== VC_0199, Hemolysin secretion ATP-binding protein, putative in Vibrio cholerae ==

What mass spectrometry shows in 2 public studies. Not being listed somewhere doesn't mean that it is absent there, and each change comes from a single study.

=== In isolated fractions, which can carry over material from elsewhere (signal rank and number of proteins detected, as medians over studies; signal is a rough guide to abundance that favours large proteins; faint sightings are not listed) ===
- cultured cells, membranes  rank 230 of 1700 (1 study)

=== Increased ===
- Vibrio cholerae cells | luxO and hapR double knockout vs luxO knockout | 1.3× (n=4)

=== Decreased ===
- Vibrio cholerae cells | rpoN knockout vs wild type | 1.4× (n=4)
- Vibrio cholerae cells | luxO knockout vs wild type | 1.4× (n=4)